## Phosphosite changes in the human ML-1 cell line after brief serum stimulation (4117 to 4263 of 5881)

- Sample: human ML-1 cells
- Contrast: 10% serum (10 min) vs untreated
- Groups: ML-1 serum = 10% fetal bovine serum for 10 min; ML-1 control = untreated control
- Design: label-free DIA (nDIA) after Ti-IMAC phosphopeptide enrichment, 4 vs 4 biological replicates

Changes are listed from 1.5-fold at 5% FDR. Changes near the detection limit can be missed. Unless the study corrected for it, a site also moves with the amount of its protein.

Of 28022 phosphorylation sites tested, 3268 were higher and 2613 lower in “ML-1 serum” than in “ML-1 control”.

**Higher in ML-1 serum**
{"gene": "USP8", "site": "S452", "accession": "P40818", "description": "Ubiquitin carboxyl-terminal hydrolase 8", "factor": "2.5x", "q": 0.02}
{"gene": "KIAA0930", "site": "S287", "accession": "Q6ICG6", "description": "Uncharacterized protein KIAA0930", "factor": "2.4x", "q": 0.02}
{"gene": "GNA12", "site": "S40", "accession": "Q03113", "description": "Guanine nucleotide-binding protein subunit alpha-12", "factor": "2.4x", "q": 0.03}
{"gene": "IRS2", "site": "S384", "accession": "Q9Y4H2", "description": "Insulin receptor substrate 2", "factor": "2.4x", "q": 0.01}
{"gene": "ARHGEF26", "site": "S340", "accession": "Q96DR7", "description": "Rho guanine nucleotide exchange factor 26", "factor": "2.4x", "q": 0.005}
{"gene": "PNPLA6", "site": "S448", "accession": "Q8IY17", "description": "Patatin-like phospholipase domain-containing protein 6", "factor": "2.4x", "q": 0.008}
{"gene": "POLR2M", "site": "S179", "accession": "P0CAP2", "description": "DNA-directed RNA polymerase II subunit GRINL1A", "factor": "2.4x", "q": 0.0005}
{"gene": "ACACA", "site": "S80", "accession": "Q13085", "description": "Acetyl-CoA carboxylase 1", "factor": "2.4x", "q": "3e-05"}
{"gene": "OCLN", "site": "S369", "accession": "Q16625", "description": "Occludin", "factor": "2.4x", "q": 0.001}
{"gene": "ALG1", "site": "S242", "accession": "Q9BT22", "description": "Chitobiosyldiphosphodolichol beta-mannosyltransferase", "factor": "2.4x", "q": 0.05}
{"gene": "ITPR1", "site": "T955", "accession": "Q14643", "description": "Inositol 1,4,5-trisphosphate-gated calcium channel ITPR1", "factor": "2.4x", "q": 0.04}
{"gene": "BOD1L1", "site": "S1077", "accession": "Q8NFC6", "description": "Biorientation of chromosomes in cell division protein 1-like 1", "factor": "2.4x", "q": 0.0003}
{"gene": "KIAA1217", "site": "S474", "accession": "Q5T5P2", "description": "Sickle tail protein homolog", "factor": "2.4x", "q": 0.003}
{"gene": "KIAA1217", "site": "T470", "accession": "Q5T5P2", "description": "Sickle tail protein homolog", "factor": "2.4x", "q": 0.003}
{"gene": "ARHGEF2", "site": "S172", "accession": "Q92974", "description": "Rho guanine nucleotide exchange factor 2", "factor": "2.4x", "q": 0.001}
{"gene": "KMT2D", "site": "S2260", "accession": "O14686", "description": "Histone-lysine N-methyltransferase 2D", "factor": "2.4x", "q": 0.0002}
{"gene": "SPAG9", "site": "S594", "accession": "O60271", "description": "C-Jun-amino-terminal kinase-interacting protein 4", "factor": "2.4x", "q": 0.008}
{"gene": "MAP7D1", "site": "S496", "accession": "Q3KQU3", "description": "MAP7 domain-containing protein 1", "factor": "2.4x", "q": 0.01}
{"gene": "MAP1A", "site": "T504", "accession": "P78559", "description": "Microtubule-associated protein 1A", "factor": "2.4x", "q": "3e-05"}
{"gene": "SRGAP1", "site": "S940", "accession": "Q7Z6B7", "description": "SLIT-ROBO Rho GTPase-activating protein 1", "factor": "2.4x", "q": 0.006}
{"gene": "KNL1", "site": "S1076", "accession": "Q8NG31", "description": "Outer kinetochore KNL1 complex subunit KNL1", "factor": "2.4x", "q": 0.0006}
{"gene": "ITGB1BP1", "site": "S28", "accession": "O14713", "description": "Integrin beta-1-binding protein 1", "factor": "2.4x", "q": 0.001}
{"gene": "CNST", "site": "S293", "accession": "Q6PJW8", "description": "Consortin", "factor": "2.4x", "q": 0.01}
{"gene": "PPP1R13L", "site": "S53", "accession": "Q8WUF5", "description": "RelA-associated inhibitor", "factor": "2.4x", "q": 0.03}
{"gene": "PLCG1", "site": "Y783", "accession": "P19174", "description": "1-phosphatidylinositol 4,5-bisphosphate phosphodiesterase gamma-1", "factor": "2.4x", "q": 0.002}
{"gene": "CDAN1", "site": "S93", "accession": "Q8IWY9", "description": "Codanin-1", "factor": "2.4x", "q": 0.009}
{"gene": "CEP170", "site": "S1306", "accession": "Q5SW79", "description": "Centrosomal protein of 170 kDa", "factor": "2.4x", "q": 0.02}
{"gene": "TMF1", "site": "S77", "accession": "P82094", "description": "TATA element modulatory factor", "factor": "2.4x", "q": 0.02}
{"gene": "NFIX", "site": "S265", "accession": "Q14938", "description": "Nuclear factor 1 X-type", "factor": "2.4x", "q": 0.0006}
{"gene": "GMIP", "site": "S425", "accession": "Q9P107", "description": "GEM-interacting protein", "factor": "2.4x", "q": 0.03}
{"gene": "GSPT2", "site": "S191", "accession": "Q8IYD1", "description": "Eukaryotic peptide chain release factor GTP-binding subunit ERF3B", "factor": "2.4x", "q": 0.002}
{"gene": "SEPTIN10", "site": "S434", "accession": "Q9P0V9", "description": "Septin-10", "factor": "2.4x", "q": 0.0007}
{"gene": "DUSP6", "site": "S351", "accession": "Q16828", "description": "Dual specificity protein phosphatase 6", "factor": "2.4x", "q": 0.0003}
{"gene": "CARMIL2", "site": "S1268", "accession": "Q6F5E8", "description": "Capping protein, Arp2/3 and myosin-I linker protein 2", "factor": "2.4x", "q": 0.008}
{"gene": "DAB2IP", "site": "S957", "accession": "Q5VWQ8", "description": "Disabled homolog 2-interacting protein", "factor": "2.4x", "q": 0.0001}
{"gene": "GPRIN3", "site": "S751", "accession": "Q6ZVF9", "description": "G protein-regulated inducer of neurite outgrowth 3", "factor": "2.4x", "q": 0.003}
{"gene": "IRS1", "site": "S270", "accession": "P35568", "description": "Insulin receptor substrate 1", "factor": "2.4x", "q": 0.0001}
{"gene": "DLG1", "site": "S443", "accession": "Q12959", "description": "Disks large homolog 1", "factor": "2.4x", "q": 0.006}
{"gene": "KDM4B", "site": "S566", "accession": "O94953", "description": "Lysine-specific demethylase 4B", "factor": "2.4x", "q": 0.05}
{"gene": "ANKS1A", "site": "S917", "accession": "Q92625", "description": "Ankyrin repeat and SAM domain-containing protein 1A", "factor": "2.4x", "q": 0.01}
{"gene": "TSC2", "site": "S981", "accession": "P49815", "description": "Tuberin", "factor": "2.4x", "q": 0.0003}
{"gene": "TRPS1", "site": "T751", "accession": "Q9UHF7", "description": "Zinc finger transcription factor Trps1", "factor": "2.4x", "q": 0.007}
{"gene": "RTEL1", "site": "S779", "accession": "Q9NZ71", "description": "Regulator of telomere elongation helicase 1", "factor": "2.4x", "q": 0.02}
{"gene": "DOCK5", "site": "S1789", "accession": "Q9H7D0", "description": "Dedicator of cytokinesis protein 5", "factor": "2.4x", "q": 0.0001}
{"gene": "EDC4", "site": "S583", "accession": "Q6P2E9", "description": "Enhancer of mRNA-decapping protein 4", "factor": "2.4x", "q": 0.03}
{"gene": "EPHA2", "site": "S897", "accession": "P29317", "description": "Ephrin type-A receptor 2", "factor": "2.4x", "q": 0.004}
{"gene": "MYPN", "site": "S684", "accession": "Q86TC9", "description": "Myopalladin", "factor": "2.4x", "q": 0.001}
{"gene": "SH3BP4", "site": "S271", "accession": "Q9P0V3", "description": "SH3 domain-binding protein 4", "factor": "2.4x", "q": 0.008}
{"gene": "IQSEC1", "site": "S107", "accession": "Q6DN90", "description": "IQ motif and SEC7 domain-containing protein 1", "factor": "2.4x", "q": 0.03}
{"gene": "CEP131", "site": "S798", "accession": "Q9UPN4", "description": "Centrosomal protein of 131 kDa", "factor": "2.4x", "q": 0.001}
{"gene": "TBC1D10B", "site": "S158", "accession": "Q4KMP7", "description": "TBC1 domain family member 10B", "factor": "2.4x", "q": 0.001}
{"gene": "ARHGAP29", "site": "S589", "accession": "Q52LW3", "description": "Rho GTPase-activating protein 29", "factor": "2.4x", "q": 0.01}
{"gene": "STK3", "site": "S392", "accession": "Q13188", "description": "Serine/threonine-protein kinase 3", "factor": "2.4x", "q": 0.03}
{"gene": "PHLDB2", "site": "S934", "accession": "Q86SQ0", "description": "Pleckstrin homology-like domain family B member 2", "factor": "2.4x", "q": "1e-05"}
{"gene": "NHSL2", "site": "S1034", "accession": "Q5HYW2", "description": "NHS-like protein 2", "factor": "2.4x", "q": "6e-05"}
{"gene": "MPDZ", "site": "S790", "accession": "O75970", "description": "Multiple PDZ domain protein", "factor": "2.4x", "q": 0.002}
{"gene": "ANKLE2", "site": "S807", "accession": "Q86XL3", "description": "Ankyrin repeat and LEM domain-containing protein 2", "factor": "2.4x", "q": 0.006}
{"gene": "HSPB8", "site": "T87", "accession": "Q9UJY1", "description": "Heat shock protein beta-8", "factor": "2.4x", "q": 0.0001}
{"gene": "TMPO", "site": "S310", "accession": "P42166", "description": "Lamina-associated polypeptide 2, isoform alpha", "factor": "2.4x", "q": 0.002}
{"gene": "MAP2", "site": "S1540", "accession": "P11137", "description": "Microtubule-associated protein 2", "factor": "2.4x", "q": 0.05}
{"gene": "RANBP2", "site": "S1869", "accession": "P49792", "description": "E3 SUMO-protein ligase RanBP2", "factor": "2.4x", "q": 0.001}
{"gene": "LARP1", "site": "S1056", "accession": "Q6PKG0", "description": "La-related protein 1", "factor": "2.4x", "q": 0.005}
{"gene": "FARP1", "site": "S1042", "accession": "Q9Y4F1", "description": "FERM, ARHGEF and pleckstrin domain-containing protein 1", "factor": "2.4x", "q": 0.03}
{"gene": "BBX", "site": "S159", "accession": "Q8WY36", "description": "HMG box transcription factor BBX", "factor": "2.4x", "q": 0.0005}
{"gene": "WIZ", "site": "S1127", "accession": "O95785", "description": "Protein Wiz", "factor": "2.4x", "q": 0.004}
{"gene": "ARFIP1", "site": "S108", "accession": "P53367", "description": "Arfaptin-1", "factor": "2.4x", "q": 0.03}
{"gene": "ABI1", "site": "S319", "accession": "Q8IZP0", "description": "Abl interactor 1", "factor": "2.4x", "q": 0.01}
{"gene": "PI4K2A", "site": "S9", "accession": "Q9BTU6", "description": "Phosphatidylinositol 4-kinase type 2-alpha", "factor": "2.4x", "q": 0.0004}
{"gene": "UNKL", "site": "S453", "accession": "Q9H9P5", "description": "Putative E3 ubiquitin-protein ligase UNKL", "factor": "2.4x", "q": 0.04}
{"gene": "ADD1", "site": "S12", "accession": "P35611", "description": "Alpha-adducin", "factor": "2.4x", "q": "1e-05"}
{"gene": "CORO2A", "site": "S423", "accession": "Q92828", "description": "Coronin-2A", "factor": "2.4x", "q": 0.009}
{"gene": "KMT2D", "site": "T2780", "accession": "O14686", "description": "Histone-lysine N-methyltransferase 2D", "factor": "2.4x", "q": 0.04}
{"gene": "NFIL3", "site": "S353", "accession": "Q16649", "description": "Nuclear factor interleukin-3-regulated protein", "factor": "2.4x", "q": "5e-05"}
{"gene": "MFF", "site": "S202", "accession": "Q9GZY8", "description": "Mitochondrial fission factor", "factor": "2.4x", "q": 0.01}

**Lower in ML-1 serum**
{"gene": "EIF4G2", "residue": "S395", "accession": "P78344", "protein": "Eukaryotic translation initiation factor 4 gamma 2", "factor": "1.9x", "q": 0.0003}
{"gene": "MTDH", "residue": "S568", "accession": "Q86UE4", "protein": "Protein LYRIC", "factor": "1.9x", "q": 0.02}
{"gene": "RAPGEF1", "residue": "S307", "accession": "Q13905", "protein": "Rap guanine nucleotide exchange factor 1", "factor": "1.9x", "q": 0.05}
{"gene": "CAPZB", "residue": "S2", "accession": "P47756", "protein": "F-actin-capping protein subunit beta", "factor": "1.9x", "q": 0.04}
{"gene": "PRRG1", "residue": "S164", "accession": "O14668", "protein": "Transmembrane gamma-carboxyglutamic acid protein 1", "factor": "1.9x", "q": 0.02}
{"gene": "ATXN2", "residue": "S508", "accession": "Q99700", "protein": "Ataxin-2", "factor": "1.9x", "q": 0.002}
{"gene": "LMBRD2", "residue": "S687", "accession": "Q68DH5", "protein": "G-protein coupled receptor-associated protein LMBRD2", "factor": "1.9x", "q": 0.007}
{"gene": "EIF4ENIF1", "residue": "T891", "accession": "Q9NRA8", "protein": "Eukaryotic translation initiation factor 4E transporter", "factor": "1.9x", "q": 0.02}
{"gene": "METTL3", "residue": "S350", "accession": "Q86U44", "protein": "N(6)-adenosine-methyltransferase catalytic subunit METTL3", "factor": "1.9x", "q": 0.01}
{"gene": "MED1", "residue": "S1536", "accession": "Q15648", "protein": "Mediator of RNA polymerase II transcription subunit 1", "factor": "1.9x", "q": 0.008}
{"gene": "EXOC7", "residue": "S250", "accession": "Q9UPT5", "protein": "Exocyst complex component 7", "factor": "1.9x", "q": "8e-05"}
{"gene": "ACTL6A", "residue": "S86", "accession": "O96019", "protein": "Actin-like protein 6A", "factor": "1.9x", "q": 0.02}
{"gene": "LIN54", "residue": "S310", "accession": "Q6MZP7", "protein": "Protein lin-54 homolog", "factor": "1.9x", "q": 0.01}
{"gene": "BCAR1", "residue": "S134", "accession": "P56945", "protein": "Breast cancer anti-estrogen resistance protein 1", "factor": "1.9x", "q": 0.03}
{"gene": "TLN1", "residue": "S620", "accession": "Q9Y490", "protein": "Talin-1", "factor": "1.9x", "q": 0.008}
{"gene": "GSTP1", "residue": "S43", "accession": "P09211", "protein": "Glutathione S-transferase P", "factor": "1.9x", "q": 0.03}
{"gene": "ELFN2", "residue": "T493", "accession": "Q5R3F8", "protein": "Protein phosphatase 1 regulatory subunit 29", "factor": "1.9x", "q": 0.001}
{"gene": "SPIRE2", "residue": "S442", "accession": "Q8WWL2", "protein": "Protein spire homolog 2", "factor": "1.9x", "q": 0.04}
{"gene": "PPP1R9A", "residue": "S288", "accession": "Q9ULJ8", "protein": "Neurabin-1", "factor": "1.9x", "q": 0.01}
{"gene": "CDC42EP3", "residue": "S108", "accession": "Q9UKI2", "protein": "Cdc42 effector protein 3", "factor": "1.9x", "q": 0.01}
{"gene": "CAMSAP1", "residue": "S1400", "accession": "Q5T5Y3", "protein": "Calmodulin-regulated spectrin-associated protein 1", "factor": "1.9x", "q": 0.02}
{"gene": "CRYBG3", "residue": "S395", "accession": "Q68DQ2", "protein": "Very large A-kinase anchor protein", "factor": "1.9x", "q": 0.03}
{"gene": "PDLIM7", "residue": "S111", "accession": "Q9NR12", "protein": "PDZ and LIM domain protein 7", "factor": "1.9x", "q": 0.002}
{"gene": "NES", "residue": "S352", "accession": "P48681", "protein": "Nestin", "factor": "1.9x", "q": 0.03}
{"gene": "PRKCI", "residue": "S247", "accession": "P41743", "protein": "Protein kinase C iota type", "factor": "1.9x", "q": 0.0007}
{"gene": "CPNE3", "residue": "S243", "accession": "O75131", "protein": "Copine-3", "factor": "1.9x", "q": 0.007}
{"gene": "EIF4H", "residue": "S193", "accession": "Q15056", "protein": "Eukaryotic translation initiation factor 4H", "factor": "1.9x", "q": 0.04}
{"gene": "MAP1A", "residue": "S2235", "accession": "P78559", "protein": "Microtubule-associated protein 1A", "factor": "1.8x", "q": 0.0004}
{"gene": "FLII", "residue": "S856", "accession": "Q13045", "protein": "Protein flightless-1 homolog", "factor": "1.8x", "q": 0.006}
{"gene": "CHMP5", "residue": "S86", "accession": "Q9NZZ3", "protein": "Charged multivesicular body protein 5", "factor": "1.8x", "q": 0.0008}
{"gene": "NCOA5", "residue": "T274", "accession": "Q9HCD5", "protein": "Nuclear receptor coactivator 5", "factor": "1.8x", "q": 0.02}
{"gene": "USP10", "residue": "S370", "accession": "Q14694", "protein": "Ubiquitin carboxyl-terminal hydrolase 10", "factor": "1.8x", "q": 0.004}
{"gene": "SMG1", "residue": "S3632", "accession": "Q96Q15", "protein": "Serine/threonine-protein kinase SMG1", "factor": "1.8x", "q": 0.01}
{"gene": "LMO7", "residue": "S246", "accession": "Q8WWI1", "protein": "LIM domain only protein 7", "factor": "1.8x", "q": 0.006}
{"gene": "BSDC1", "residue": "S372", "accession": "Q9NW68", "protein": "BSD domain-containing protein 1", "factor": "1.8x", "q": 0.04}
{"gene": "ANXA5", "residue": "S298", "accession": "P08758", "protein": "Annexin A5", "factor": "1.8x", "q": 0.03}
{"gene": "DCP1A", "residue": "S142", "accession": "Q9NPI6", "protein": "mRNA-decapping enzyme 1A", "factor": "1.8x", "q": 0.002}
{"gene": "LMO7", "residue": "S704", "accession": "Q8WWI1", "protein": "LIM domain only protein 7", "factor": "1.8x", "q": 0.0007}
{"gene": "PTMS", "residue": "S2", "accession": "P20962", "protein": "Parathymosin", "factor": "1.8x", "q": 0.04}
{"gene": "ZNF687", "residue": "S271", "accession": "Q8N1G0", "protein": "Zinc finger protein 687", "factor": "1.8x", "q": 0.04}
{"gene": "MEX3D", "residue": "S506", "accession": "Q86XN8", "protein": "RNA-binding protein MEX3D", "factor": "1.8x", "q": 0.04}
{"gene": "AFF1", "residue": "S307", "accession": "P51825", "protein": "AF4/FMR2 family member 1", "factor": "1.8x", "q": 0.02}
{"gene": "RAPH1", "residue": "S827", "accession": "Q70E73", "protein": "Ras-associated and pleckstrin homology domains-containing protein 1", "factor": "1.8x", "q": 0.02}
{"gene": "SOCS6", "residue": "T76", "accession": "O14544", "protein": "Suppressor of cytokine signaling 6", "factor": "1.8x", "q": 0.01}
{"gene": "CRACDL", "residue": "S113", "accession": "Q6NV74", "protein": "CRACD-like protein", "factor": "1.8x", "q": 0.0007}
{"gene": "TNS2", "residue": "S1096", "accession": "Q63HR2", "protein": "Tensin-2", "factor": "1.8x", "q": 0.0009}
{"gene": "PEAK1", "residue": "S1234", "accession": "Q9H792", "protein": "Inactive tyrosine-protein kinase PEAK1", "factor": "1.8x", "q": 0.004}
{"gene": "ARL6", "residue": "S44", "accession": "Q9H0F7", "protein": "ADP-ribosylation factor-like protein 6", "factor": "1.8x", "q": 0.03}
{"gene": "ARHGAP29", "residue": "S98", "accession": "Q52LW3", "protein": "Rho GTPase-activating protein 29", "factor": "1.8x", "q": 0.0007}
{"gene": "JCAD", "residue": "S255", "accession": "Q9P266", "protein": "Junctional cadherin 5-associated protein", "factor": "1.8x", "q": 0.03}
{"gene": "TTC28", "residue": "S2398", "accession": "Q96AY4", "protein": "Tetratricopeptide repeat protein 28", "factor": "1.8x", "q": 0.04}
{"gene": "MICALL1", "residue": "S578", "accession": "Q8N3F8", "protein": "MICAL-like protein 1", "factor": "1.8x", "q": 0.0004}
{"gene": "JCAD", "residue": "S185", "accession": "Q9P266", "protein": "Junctional cadherin 5-associated protein", "factor": "1.8x", "q": 0.0009}
{"gene": "JCAD", "residue": "S770", "accession": "Q9P266", "protein": "Junctional cadherin 5-associated protein", "factor": "1.8x", "q": 0.0007}
{"gene": "PLCH1", "residue": "S1012", "accession": "Q4KWH8", "protein": "1-phosphatidylinositol 4,5-bisphosphate phosphodiesterase eta-1", "factor": "1.8x", "q": 0.02}
{"gene": "NUP35", "residue": "T106", "accession": "Q8NFH5", "protein": "Nucleoporin NUP35", "factor": "1.8x", "q": 0.01}
{"gene": "MARK2", "residue": "S456", "accession": "Q7KZI7", "protein": "Serine/threonine-protein kinase MARK2", "factor": "1.8x", "q": 0.0003}
{"gene": "VAC14", "residue": "S517", "accession": "Q08AM6", "protein": "Protein VAC14 homolog", "factor": "1.8x", "q": 0.02}
{"gene": "FOXK2", "residue": "S369", "accession": "Q01167", "protein": "Forkhead box protein K2", "factor": "1.8x", "q": 0.03}
{"gene": "RAPGEF2", "residue": "S1022", "accession": "Q9Y4G8", "protein": "Rap guanine nucleotide exchange factor 2", "factor": "1.8x", "q": 0.007}
{"gene": "SPECC1", "residue": "T114", "accession": "Q5M775", "protein": "Cytospin-B", "factor": "1.8x", "q": 0.02}
{"gene": "SLC7A6OS", "residue": "S168", "accession": "Q96CW6", "protein": "Probable RNA polymerase II nuclear localization protein SLC7A6OS", "factor": "1.8x", "q": 0.005}
{"gene": "ARHGEF40", "residue": "S986", "accession": "Q8TER5", "protein": "Rho guanine nucleotide exchange factor 40", "factor": "1.8x", "q": 0.001}
{"gene": "MAP3K7", "residue": "S455", "accession": "O43318", "protein": "Mitogen-activated protein kinase kinase kinase 7", "factor": "1.8x", "q": 0.0007}
{"gene": "RAB10", "residue": "T174", "accession": "P61026", "protein": "Ras-related protein Rab-10", "factor": "1.8x", "q": 0.03}
{"gene": "PKM", "residue": "T41", "accession": "P14618", "protein": "Pyruvate kinase PKM", "factor": "1.8x", "q": 0.02}
{"gene": "NOTCH2", "residue": "S2115", "accession": "Q04721", "protein": "Neurogenic locus notch homolog protein 2", "factor": "1.8x", "q": 0.001}
{"gene": "ZNF503", "residue": "S111", "accession": "Q96F45", "protein": "Zinc finger protein 503", "factor": "1.8x", "q": 0.04}
{"gene": "CLIP2", "residue": "S294", "accession": "Q9UDT6", "protein": "CAP-Gly domain-containing linker protein 2", "factor": "1.8x", "q": 0.0002}
{"gene": "LRP6", "residue": "S1508", "accession": "O75581", "protein": "Low-density lipoprotein receptor-related protein 6", "factor": "1.8x", "q": 0.003}
{"gene": "DCP1A", "residue": "S319", "accession": "Q9NPI6", "protein": "mRNA-decapping enzyme 1A", "factor": "1.8x", "q": 0.03}
{"gene": "CSNK1D", "residue": "S382", "accession": "P48730", "protein": "Casein kinase I isoform delta", "factor": "1.8x", "q": 0.0003}
{"gene": "SETX", "residue": "S1303", "accession": "Q7Z333", "protein": "Probable helicase senataxin", "factor": "1.8x", "q": 0.04}